PBXIP1 (PBX homeobox interacting protein 1) in Equus caballus [ENSECAP00000023090]

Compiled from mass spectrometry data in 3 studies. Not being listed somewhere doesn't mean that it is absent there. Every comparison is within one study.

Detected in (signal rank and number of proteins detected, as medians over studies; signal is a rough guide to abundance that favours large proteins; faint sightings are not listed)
- superficial digital flexor tendon	no. 1300 of 4600 (1 study)
- common digital extensor tendon	no. 1200 of 3800 (1 study)
- deep digital flexor tendon	no. 1400 of 3900 (1 study)
- myofibroblasts	no. 1700 of 3200 (1 study)
- left atrium	no. 2700 of 4500 (1 study)
- right ventricle	no. 2700 of 4600 (1 study)
- left ventricle	no. 2700 of 4500 (1 study)
- right atrium	no. 3100 of 4800 (1 study)